# Polar metabolites and lipids in Cryptococcus neoformans H99 under iron-replete, low-phosphate conditions

Cells of the reference Cryptococcus neoformans strain H99 were pre-grown and then shifted for 6 h into an iron-replete, low-phosphate version of a defined limited-iron medium (LIM). Whole-cell extracts were analysed by hydrophilic-interaction liquid chromatography with negative-mode mass spectrometry. The work was part of a study linking phosphate uptake to tolerance of the echinocandin caspofungin, capsule attachment and titan cell formation.

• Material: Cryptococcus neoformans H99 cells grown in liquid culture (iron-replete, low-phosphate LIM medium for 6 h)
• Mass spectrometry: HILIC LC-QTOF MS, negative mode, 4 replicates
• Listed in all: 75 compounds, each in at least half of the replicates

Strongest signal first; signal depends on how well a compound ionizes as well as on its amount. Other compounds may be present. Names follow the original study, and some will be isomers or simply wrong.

• Glycerophosphoinositol
• Malic acid
• Hydroxyoctadecenoic acid
• Isopropylmalic acid
• N-Acetylasparagine
• Palmitic acid
• Isocitric acid
• Hydroxyglutaric acid
• Stearic acid
• Glycerophosphoethanolamine
• Glucoheptonic acid
• PS 16:0_18:1
• Glutamine
• UDP-galactose
• myo-Inositol
• Glutathione disulfide
• Citric acid
• UDP-N-acetylglucosamine
• LPE 14:1
• Aspartyl-Arginine
• PI 34:1
• Mannose 6-phosphate
• PS 34:2
• Uridine
• PI 34:2
• Acetylserine
• Gluconic acid
• Phenylalanine
• 2-Oxoglutaric acid
• Maltohexaose
• Methylcitric acid
• N-Acetylglutamic acid
• Glycerophosphoglycerol
• Maltoheptaose
• N-Palmitoyl cysteine
• Glucose 1-phosphate
• PE 36:4
• Methylnicotinamide
• UDP-glucuronic acid
• CerP 19:1;O2/18:0
• ADP
• LPE 18:1
• Azelaic acid
• CerP 19:1;O2/16:0
• UMP
• FAHFA 18:2/18:1
• Fructose
• Xanthine
• Histidine glutamate
• LPA 16:0
• LPE 18:2
• Maltitol
• N-Acetylglutamine
• FAHFA 34:1
• PE 34:2
• Glucosamine 6-phosphate
• LPS 21:0
• LPA 18:2
• Glucuronic acid
• Glucose 6-phosphate
• LPE 16:0
• GMP
• Pantothenic acid
• ADP-ribose
• Oxododecanedioic acid
• UDP-xylose
• LPS 16:0
• Ophthalmic acid
• Adenylosuccinic acid
• Hydroxydecanoic acid
• Tryptophan
• NG,NG-Dimethylarginine
• Cystathionine
• NADH
• Glucuronic acid 1-phosphate

Organic acids of central carbon metabolism rank highly, including malic, isocitric and citric acid, along with isopropylmalic acid from leucine biosynthesis. Nucleotide sugars such as UDP-galactose, UDP-glucuronic acid and UDP-xylose, which feed synthesis of the polysaccharide capsule, are also detected. Negative-mode signal depends strongly on how well each compound ionizes, and the names are database matches rather than confirmed identities.